Central carbon metabolites in rifampicin-resistant Mycobacterium tuberculosis grown on filters

A rifampicin-resistant strain of Mycobacterium tuberculosis was grown on agar-supported filters to mid-log phase, quenched in cold solvent and extracted for polar metabolites. These were measured by reversed-phase LC-MS in negative ion mode. Rifampicin resistance usually arises from mutations in the RNA polymerase beta subunit.

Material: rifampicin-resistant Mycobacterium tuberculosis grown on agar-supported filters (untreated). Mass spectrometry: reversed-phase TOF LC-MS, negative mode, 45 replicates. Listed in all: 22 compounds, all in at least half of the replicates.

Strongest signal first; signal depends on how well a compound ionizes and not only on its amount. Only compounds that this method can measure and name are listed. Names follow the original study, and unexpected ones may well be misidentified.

1. Citric acid
2. Glucose
3. Hexose phosphate
4. 2-Acetolactic acid
5. cis-Aconitic acid
6. Fumaric acid
7. Succinic acid
8. Pyruvic acid
9. Tartronic semialdehyde
10. Malic acid
11. Lactic acid
12. Methylmaleic acid
13. Dimethylmalic acid
14. Isopropylmalic acid
15. 2-Oxobutyric acid
16. Succinic semialdehyde
17. Sedoheptulose 7-phosphate
18. Methylcitric acid
19. N-Acetylglucosamine 6-phosphate
20. N-Acetylglucosamine 1-phosphate
21. 3-Methyl-2-oxobutyric acid
22. Lactaldehyde

Citrate dominates the signal, followed by glucose, hexose phosphates and other intermediates of glycolysis and the TCA cycle. Each compound ionizes with its own efficiency, so intensities do not translate directly into relative amounts. Compounds with the same mass, such as the N-acetylglucosamine phosphate isomers, are not resolved.